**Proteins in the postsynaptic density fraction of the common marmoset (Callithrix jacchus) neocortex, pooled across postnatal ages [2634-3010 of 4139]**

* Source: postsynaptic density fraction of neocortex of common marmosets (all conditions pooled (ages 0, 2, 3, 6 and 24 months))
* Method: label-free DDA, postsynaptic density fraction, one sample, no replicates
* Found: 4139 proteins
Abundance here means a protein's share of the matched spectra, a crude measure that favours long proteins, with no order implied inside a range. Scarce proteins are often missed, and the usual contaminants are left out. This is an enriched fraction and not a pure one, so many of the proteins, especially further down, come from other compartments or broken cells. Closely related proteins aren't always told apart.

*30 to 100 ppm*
Id	Name
gi1060930181	LOW QUALITY PROTEIN: kelch-like protein 22
gi1060931822	la-related protein 4B
gi1060932334	melanoma inhibitory activity protein 3-like
gi1060933406	ras GTPase-activating protein 3
gi1060936071	nuclear pore complex protein Nup214 isoform X1
gi1060936653	probable palmitoyltransferase ZDHHC8
gi1060936826	beta-adrenergic receptor kinase 2
gi1060936838	LOW QUALITY PROTEIN: aspartate beta-hydroxylase domain-containing protein 2
gi1060937089	eukaryotic translation initiation factor 4E transporter isoform X1
gi1060937103	phosphatidylserine decarboxylase proenzyme, mitochondrial isoform X3
gi1060937323	PRKCA-binding protein isoform X1
gi1060937376	SUN domain-containing protein 2
gi1060938653	ubiquitin carboxyl-terminal hydrolase 8 isoform X1
gi1060938739	protein unc-13 homolog C
gi1060938822	complex I intermediate-associated protein 30, mitochondrial
gi1060939723	glia maturation factor beta
gi1060939834	protein phosphatase 1A
gi1060940310	stonin-2 isoform X1
gi1060940934	SPARC-related modular calcium-binding protein 1
gi1060942790	myotubularin-related protein 13 isoform X1
gi1060943290	leucine-rich repeat-containing protein 4C
gi1060944626	Parkinson disease 7 domain-containing protein 1 isoform X1
gi1060945476	target of rapamycin complex subunit LST8
gi1060945833	nuclear distribution protein nudE homolog 1 isoform X1
gi1060946992	uncharacterized protein C10orf35 homolog
gi1060947836	up-regulated during skeletal muscle growth protein 5
gi1060948129	sideroflexin-4
gi1060948430	serine/threonine-protein kinase 32C isoform X1
gi1060949300	zinc-binding alcohol dehydrogenase domain-containing protein 2
gi1060953611	presenilins-associated rhomboid-like protein, mitochondrial isoform X1
gi1060955071	sodium- and chloride-dependent GABA transporter 3
gi1060955126	RAF proto-oncogene serine/threonine-protein kinase
gi1060956419	junctophilin-1
gi1060956473	28S ribosomal protein S28, mitochondrial isoform X1
gi1060956540	NEDD4-like E3 ubiquitin-protein ligase WWP1 isoform X1
gi1060957152	protein FAM49B isoform X2
gi1060957426	neurocalcin-delta
gi1060957577	phospholipase D1
gi1060957854	muscleblind-like protein 1 isoform X1
gi1060959841	proteasome subunit alpha type-4 isoform X1
gi1060960770	LOW QUALITY PROTEIN: BTB/POZ domain-containing protein KCTD3
gi1060961940	muscarinic acetylcholine receptor M3
gi1060962815	tectonin beta-propeller repeat-containing protein 1
gi1060964039	ADP-ribosylation factor-like protein 10
gi1060964233	septin-8 isoform X2
gi1060964546	E3 ubiquitin-protein ligase Praja-2
gi1060965272	phosphatidylinositol 3-kinase regulatory subunit alpha isoform X1
gi1060965569	ADP-ribosylation factor-like protein 15 isoform X3
gi1060965946	LMBR1 domain-containing protein 2 isoform X1
gi1060966896	LOW QUALITY PROTEIN: protein NDRG4
gi1060968123	uncharacterized protein KIAA0513 homolog
gi1060974424	UBX domain-containing protein 6
gi1060976164	LOW QUALITY PROTEIN: F-BAR domain only protein 1
gi1060976447	LOW QUALITY PROTEIN: echinoderm microtubule-associated protein-like 2
gi1060980077	TBC domain-containing protein kinase-like protein isoform X1
gi1060983445	ATP synthase subunit e, mitochondrial
gi1060985502	U1 small nuclear ribonucleoprotein C isoform X1
gi1060985884	fibroblast growth factor receptor substrate 3 isoform X1
gi1060986185	39S ribosomal protein L14, mitochondrial isoform X1
gi1060988832	transcription factor HIVEP2
gi1060993864	protein LSM14 homolog B isoform X1
gi1060994329	phosphatidylinositol transfer protein alpha isoform
gi1060997667	E3 ubiquitin/ISG15 ligase TRIM25
gi1060998654	beta-2-glycoprotein 1 isoform X1
gi1060999232	mitochondrial thiamine pyrophosphate carrier isoform X1
gi1061007545	serine/threonine-protein kinase 25
gi1061008035	low-density lipoprotein receptor-related protein 1B isoform X1
gi1061008114	alkaline phosphatase, tissue-nonspecific isozyme isoform X1
gi1061010729	fatty acid-binding protein, heart isoform X2
gi1061010901	proteasome subunit beta type-2
gi1061011406	fatty-acid amide hydrolase 1 isoform X1
gi1061013343	calcium/calmodulin-dependent protein kinase type II subunit beta isoform X1
gi1061014026	asparagine synthetase [glutamine-hydrolyzing]
gi1061014562	suppressor of tumorigenicity 7 protein isoform X1
gi1061017706	plexin-C1 isoform X1
gi1061017949	cytoskeleton-associated protein 4
gi1061018403	rho-related GTP-binding protein RhoF
gi1061018779	kinase suppressor of Ras 2
gi1061018942	LOW QUALITY PROTEIN: ubiquitin carboxyl-terminal hydrolase 11
gi1061020464	sodium/hydrogen exchanger 6 isoform X1
gi1061020512	immunoglobulin-binding protein 1
gi167427246	leukocyte receptor cluster member 4 protein (predicted)
gi296189901	ran-binding protein 6 isoform X1
gi296189981	ras-related GTP-binding protein A
gi296190711	erythrocyte band 7 integral membrane protein
gi296191594	GAS2-like protein 1
gi296192526	vacuolar fusion protein CCZ1 homolog
gi296192766	pterin-4-alpha-carbinolamine dehydratase 2
gi296193066	NEDD4 family-interacting protein 1
gi296193924	AP-3 complex subunit sigma-1 isoform X2
gi296193949	probable ATP-dependent RNA helicase YTHDC2
gi296194453	neurolysin, mitochondrial isoform X1
gi296194664	polyadenylate-binding protein-interacting protein 1 isoform X1
gi296194858	cadherin-9
gi296195360	fibrinogen beta chain
gi296195362	pleiotropic regulator 1 isoform X1
gi296195484	SWI/SNF-related matrix-associated actin-dependent regulator of chromatin subfamily A member 5
gi296195950	methionine aminopeptidase 1 isoform X1
gi296196351	ankyrin repeat domain-containing protein 17 isoform X1
gi296197344	nuclear pore complex protein Nup153 isoform X1
gi296197447	eukaryotic translation elongation factor 1 epsilon-1 isoform X1
gi296197462	LOW QUALITY PROTEIN: desmoplakin
gi296198159	28S ribosomal protein S10, mitochondrial isoform X1
gi296198273	28S ribosomal protein S18a, mitochondrial isoform X1
gi296199103	Golgi-associated PDZ and coiled-coil motif-containing protein isoform X1
gi296199361	LOW QUALITY PROTEIN: headcase protein homolog
gi296199481	regulator of G-protein signaling 17
gi296199559	39S ribosomal protein L18, mitochondrial isoform X1
gi296199599	mitochondrial pyruvate carrier 1 isoform X2
gi296200314	5'-3' exoribonuclease 2
gi296200450	vesicular inhibitory amino acid transporter
gi296201773	DDB1- and CUL4-associated factor 7
gi296202908	dnaJ homolog subfamily C member 7 isoform X1
gi296203036	cytoplasmic phosphatidylinositol transfer protein 1 isoform X1
gi296203395	Fanconi anemia core complex-associated protein 100 isoform X1
gi296203935	U2 small nuclear ribonucleoprotein A'
gi296204031	vacuolar protein sorting-associated protein 33B isoform X1
gi296204197	hepatoma-derived growth factor-related protein 3
gi296204548	cytochrome b reductase 1 isoform X1
gi296204578	lupus La protein
gi296206216	ras suppressor protein 1 isoform X1
gi296206680	6-phosphogluconate dehydrogenase, decarboxylating
gi296206839	rootletin isoform X1
gi296206919	calcium/calmodulin-dependent protein kinase II inhibitor 1
gi296207180	sodium/hydrogen exchanger 1
gi296207274	trans-2-enoyl-CoA reductase, mitochondrial isoform X1
gi296207616	stromal membrane-associated protein 2 isoform X1
gi296208783	putative RNA-binding protein 15
gi296209147	28S ribosomal protein S24, mitochondrial
gi296210626	mesoderm-specific transcript homolog protein isoform X1
gi296210722	ADP-ribosylation factor 5
gi296210736	prosaposin receptor GPR37
gi296211554	5'-AMP-activated protein kinase subunit gamma-1
gi296211697	sodium channel protein type 8 subunit alpha isoform X2
gi296212210	protein MON2 homolog isoform X1
gi296212701	WASH complex subunit CCDC53 isoform X1
gi296212815	squamous cell carcinoma antigen recognized by T-cells 3 isoform X1
gi296212962	endoplasmic reticulum resident protein 29 isoform X1
gi296212964	N-alpha-acetyltransferase 25, NatB auxiliary subunit isoform X1
gi296213960	COP9 signalosome complex subunit 2 isoform X1
gi296214080	histidine triad nucleotide-binding protein 1
gi296214233	sprouty-related, EVH1 domain-containing protein 1 isoform X1
gi296214486	dolichyl-diphosphooligosaccharide--protein glycosyltransferase subunit DAD1
gi296215534	transmembrane emp24 domain-containing protein 10
gi296215625	SNW domain-containing protein 1
gi296215874	histone-lysine N-methyltransferase setd3
gi296217056	signal peptidase complex subunit 2
gi296217097	39S ribosomal protein L48, mitochondrial isoform X1
gi296217524	importin-7 isoform X1
gi296217770	vesicular glutamate transporter 2
gi296217778	small VCP/p97-interacting protein
gi296218511	galactosylgalactosylxylosylprotein 3-beta-glucuronosyltransferase 3 isoform X1
gi296218759	protein FAM89B isoform X1
gi296219928	LOW QUALITY PROTEIN: aspartate beta-hydroxylase domain-containing protein 1
gi296220175	gamma-synuclein isoform X4
gi296220291	catechol O-methyltransferase domain-containing protein 1 isoform X1
gi296221110	ADP-ribosylation factor-like protein 3 isoform X2
gi296221785	serine/threonine-protein phosphatase 2B catalytic subunit gamma isoform isoform X1
gi296221917	store-operated calcium entry-associated regulatory factor isoform X1
gi296224155	protein dpy-30 homolog isoform X2
gi296224824	somatostatin
gi296225164	NADH dehydrogenase [ubiquinone] 1 alpha subcomplex assembly factor 3
gi296225321	LOW QUALITY PROTEIN: mesencephalic astrocyte-derived neurotrophic factor
gi296225487	DCC-interacting protein 13-alpha
gi296225497	ADP-ribosylation factor 4
gi296225642	PRA1 family protein 3
gi296225822	ER membrane protein complex subunit 3 isoform X2
gi296226107	E3 ubiquitin-protein ligase DTX3L
gi296226131	solute carrier family 15 member 2 isoform X1
gi296226838	carbonic anhydrase 2
gi296227305	protein MAL2
gi296228092	copine-4
gi296228416	rab effector MyRIP
gi296228512	coiled-coil-helix-coiled-coil-helix domain-containing protein 2
gi296228655	splicing factor 3B subunit 4
gi296229377	vang-like protein 2
gi296229436	protoporphyrinogen oxidase isoform X1
gi296229644	xenotropic and polytropic retrovirus receptor 1
gi296230174	serine/threonine-protein phosphatase 2A 56 kDa regulatory subunit alpha isoform isoform X1
gi296230202	small nuclear ribonucleoprotein E
gi296230420	prosaposin receptor GPR37L1
gi296230872	fumarate hydratase, mitochondrial
gi296230916	guanine nucleotide-binding protein G(I)/G(S)/G(O) subunit gamma-4
gi296230950	cancer-related nucleoside-triphosphatase isoform X1
gi296231170	RING finger and SPRY domain-containing protein 1
gi296231456	cytochrome b5 type B isoform X1
gi296233064	growth arrest and DNA damage-inducible proteins-interacting protein 1
gi296233698	protein phosphatase 1 regulatory subunit 14A
gi296233762	serine/threonine-protein kinase PAK 4 isoform X1
gi296234066	apolipoprotein E
gi296234120	optic atrophy 3 protein isoform X1
gi296235239	dynein light chain Tctex-type 3
gi296236762	ubiquitin-like protein 4A
gi296236798	ras-related protein Rab-39B
gi296236845	electron transfer flavoprotein subunit alpha, mitochondrial
gi296237566	LOW QUALITY PROTEIN: manganese-transporting ATPase 13A1
gi296238017	protein transport protein Sec61 subunit alpha isoform X1
gi296238163	glycogen debranching enzyme isoform X2
gi326633202	ubiquitin-conjugating enzyme E2 variant 1
gi390458485	28S ribosomal protein S2, mitochondrial isoform X1
gi390459640	serine/threonine-protein phosphatase 2A catalytic subunit alpha isoform
gi390461215	protein DEK
gi390462005	serine incorporator 1
gi390463582	CDK5 regulatory subunit-associated protein 3 isoform X1
gi390468777	ER membrane protein complex subunit 7
gi390469123	galectin-3
gi390471525	syntaxin-4 isoform X1
gi390473684	proline synthase co-transcribed bacterial homolog protein isoform X1
gi390474658	zinc transporter 3 isoform X3
gi390475353	histone deacetylase 11 isoform X5
gi390476273	solute carrier family 25 member 36
gi390476580	peroxisomal membrane protein 11B isoform X1
gi390477223	WD repeat-containing protein 26
gi390479813	melanoma-associated antigen D2
gi532200033	centromere protein V
gi532204843	MAGUK p55 subfamily member 5 isoform 1
gi532206341	glutathione reductase, mitochondrial isoform 1 precursor
gi532210947	RNA-binding protein 10 isoform 5
gi532213017	spermatogenesis-associated protein 20 isoform 2 precursor
gi532216943	protocadherin gamma-C3 isoform 1 precursor
gi532219359	septin-4 isoform 1
gi532270696	metabotropic glutamate receptor 4 isoform 1 precursor
gi532271498	BRI3-binding protein precursor
gi532274746	immunoglobulin superfamily containing leucine-rich repeat protein 2 precursor
gi532274852	mitogen-activated protein kinase kinase kinase 10
gi532275180	double-strand break repair protein MRE11A isoform 1
gi532279334	apoptosis regulator BAX isoform alpha
gi532279514	fumarylacetoacetate hydrolase domain-containing protein 2A
gi532280108	calmin
gi532280378	metastasis-associated protein MTA1 isoform MTA1
gi532280638	tudor domain-containing protein 3 isoform 1
gi532281686	disintegrin and metalloproteinase domain-containing protein 11 preproprotein
gi532281698	dual specificity mitogen-activated protein kinase kinase 7
gi532283062	peroxisomal biogenesis factor 5 isoform d
gi532287888	glutamate
gi532288020	TSC22 domain family protein 1 isoform 2
gi532289338	5'-AMP-activated protein kinase subunit gamma-2 isoform a
gi532291718	dual specificity protein phosphatase 3
gi532328515	protein FAM5C precursor
gi532328669	syntaxin-binding protein 6
gi532333683	proline-, glutamic acid- and leucine-rich protein 1
gi532334169	structural maintenance of chromosomes flexible hinge domain-containing protein 1
gi532336427	potassium voltage-gated channel subfamily A member 6
gi532337035	cAMP-specific 3',5'-cyclic phosphodiesterase 4A isoform 1
gi532342403	sodium-dependent neutral amino acid transporter SLC6A17
gi532342519	glypican-5 precursor
gi532348513	G-protein coupled receptor-associated sorting protein 2
gi532348537	cathepsin B preproprotein
gi532349477	complexin-2
gi532444263	hepatocyte growth factor-regulated tyrosine kinase substrate
gi532444707	transferrin receptor protein 1
gi532447153	E3 ubiquitin-protein ligase makorin-1 isoform 1
gi532447647	pyrroline-5-carboxylate reductase 3
gi532447989	TBC1 domain family member 10A isoform 2
gi532449401	sickle tail protein homolog isoform 3
gi532451891	U4/U6.U5 tri-snRNP-associated protein 1
gi532502538	catalase
gi532503231	zinc finger CCCH domain-containing protein 14 isoform 2
gi532503472	methyl-CpG-binding domain protein 3
gi532503521	protein lin-7 homolog B
gi532503690	fatty acid-binding protein, epidermal
gi532504241	WD repeat-containing protein mio
gi532507073	protein SEC13 homolog isoform 1
gi532507804	WD repeat-containing protein 18
gi532509127	transportin-2 isoform 2
gi532509180	sorting nexin-18 isoform a
gi532509206	H(+)/Cl(-) exchange transporter 4 isoform 1
gi532509714	zinc transporter ZIP6 isoform 1 precursor
gi532510155	rho GDP-dissociation inhibitor 1 isoform a
gi532510391	sulfotransferase 4A1
gi532510451	autophagy-related protein 2 homolog B
gi532511294	sodium/potassium-transporting ATPase subunit beta-3
gi532511922	vacuolar protein sorting-associated protein 37B
gi532514104	Golgin subfamily A member 7B
gi532514674	neurofascin isoform 1 precursor
gi532514888	eukaryotic translation initiation factor 3 subunit M
gi532517362	E3 ubiquitin-protein ligase TRIM32
gi532517538	protein dispatched homolog 2
gi532518406	calcium-transporting ATPase type 2C member 1 isoform 2a
gi532518820	thiosulfate sulfurtransferase
gi532519176	hydroxyacylglutathione hydrolase, mitochondrial isoform 1 precursor
gi532519516	DAZ-associated protein 1 isoform b
gi532520136	tubulin polymerization-promoting protein family member 3
gi532520468	ras-related protein Rab-4B
gi532520740	echinoderm microtubule-associated protein-like 6
gi532520876	cathepsin D preproprotein
gi532521536	actin filament-associated protein 1 isoform A
gi532521976	transcriptional regulator ATRX isoform 1
gi532522484	mitogen-activated protein kinase kinase kinase kinase 2
gi532522500	28S ribosomal protein S7, mitochondrial
gi532522510	cytoplasmic FMR1-interacting protein 2
gi532522754	serine/threonine-protein kinase SIK3
gi532523022	ensconsin isoform 2
gi532523910	spectrin beta chain, non-erythrocytic 4 isoform sigma5
gi675636795	integral membrane protein 2B
gi675637297	heterogeneous nuclear ribonucleoprotein K isoform X3
gi675637986	sodium/potassium/calcium exchanger 2 isoform X2
gi675640342	LOW QUALITY PROTEIN: cat eye syndrome critical region protein 6
gi675642947	LOW QUALITY PROTEIN: rRNA/tRNA 2'-O-methyltransferase fibrillarin-like protein 1
gi675643864	39S ribosomal protein L22, mitochondrial isoform X1
gi675644365	putative monooxygenase p33MONOX isoform X1
gi675645032	signal recognition particle 19 kDa protein isoform X1
gi675648041	2-hydroxyacylsphingosine 1-beta-galactosyltransferase isoform X1
gi675648277	hydroxyacyl-coenzyme A dehydrogenase, mitochondrial
gi675651458	translocon-associated protein subunit alpha isoform X1
gi675651990	helicase SKI2W isoform X1
gi675652084	LOW QUALITY PROTEIN: breakpoint cluster region protein-like
gi675652596	mitochondrial import receptor subunit TOM6 homolog
gi675655428	eukaryotic translation initiation factor 6
gi675655651	LOW QUALITY PROTEIN: XK-related protein 7
gi675655807	peptidyl-prolyl cis-trans isomerase FKBP1A
gi675657560	zinc finger protein 512B
gi675659583	cyclin-dependent kinase 5 activator 1
gi675659591	BUB3-interacting and GLEBS motif-containing protein ZNF207 isoform X1
gi675661779	COP9 signalosome complex subunit 1
gi675661848	WD repeat domain phosphoinositide-interacting protein 3 isoform X1
gi675662128	ubiquitin-like protein 3 isoform X1
gi675662670	gamma-aminobutyric acid receptor subunit alpha-5
gi675663102	DNA polymerase subunit gamma-1 isoform X1
gi675664936	inactive phospholipase C-like protein 1 isoform X1
gi675665508	microtubule-associated protein 2 isoform X6
gi675665844	autophagy-related protein 9A
gi675667718	gamma-aminobutyric acid receptor subunit delta
gi675668440	mitochondrial ubiquitin ligase activator of NFKB 1
gi675669024	syndecan-3
gi675669078	protein tyrosine phosphatase type IVA 2
gi675669450	hippocalcin-like protein 4
gi675669739	ERI1 exoribonuclease 3 isoform X1
gi675671895	pre-mRNA-splicing factor SPF27
gi675672433	LOW QUALITY PROTEIN: protein TBRG4
gi675672518	growth factor receptor-bound protein 10 isoform X1
gi675674223	ATP-binding cassette sub-family F member 2
gi675682121	39S ribosomal protein L42, mitochondrial isoform X1
gi675688939	capping protein, Arp2/3 and myosin-I linker protein 3 isoform X1
gi675690281	N-alpha-acetyltransferase 30
gi675691148	synaptojanin-2-binding protein
gi675694694	LOW QUALITY PROTEIN: nectin-1
gi675695940	membrane protein MLC1
gi675696997	protein phosphatase methylesterase 1 isoform X1
gi675697662	hemoglobin subunit gamma
gi675697875	tripeptidyl-peptidase 1
gi675702768	ras-related protein Rab-1B
gi675706968	dnaJ homolog subfamily C member 8-like
gi675707643	heterogeneous nuclear ribonucleoprotein F
gi675709111	GTP-binding protein SAR1a
gi675709463	2-aminoethanethiol dioxygenase
gi675712635	dedicator of cytokinesis protein 1 isoform X1
gi675713521	stathmin-4 isoform X1
gi675715895	tyrosine-protein kinase Yes
gi675716871	CBP80/20-dependent translation initiation factor isoform X1
gi675717985	cytosolic non-specific dipeptidase isoform X1
gi675719235	four and a half LIM domains protein 2 isoform X1
gi675720102	MICOS complex subunit MIC60 isoform X2
gi675720779	STAM-binding protein isoform X1
gi675721875	coiled-coil domain-containing protein 85A isoform X1
gi675723612	nuclear receptor-binding protein isoform X1
gi675729775	neural cell adhesion molecule L1-like protein isoform X1
gi675731345	poly
gi675744149	nestin
gi675744893	CD48 antigen isoform X1
gi675750773	phosphorylase b kinase regulatory subunit beta isoform X1
gi675752419	LOW QUALITY PROTEIN: telomeric repeat-binding factor 2
gi675752598	calretinin
gi675752855	telomeric repeat-binding factor 2-interacting protein 1
gi675757739	39S ribosomal protein L4, mitochondrial
gi675760066	phospholemman
gi675760383	cytochrome c oxidase subunit 7A1, mitochondrial
gi675761886	protein SMG9
gi675762505	zinc finger CCCH domain-containing protein 4
gi675762863	ferritin light chain
gi675766528	cyclin-dependent kinase 16
gi675769621	malignant T-cell-amplified sequence 1 isoform X1
gi675769733	inositol polyphosphate 5-phosphatase OCRL-1 isoform X6
gi675770231	LOW QUALITY PROTEIN: collagen alpha-1(I) chain
gi675770870	B-cell receptor-associated protein 31
gi675771298	vesicle-associated membrane protein 7 isoform X1
gi675776494	junction plakoglobin isoform X1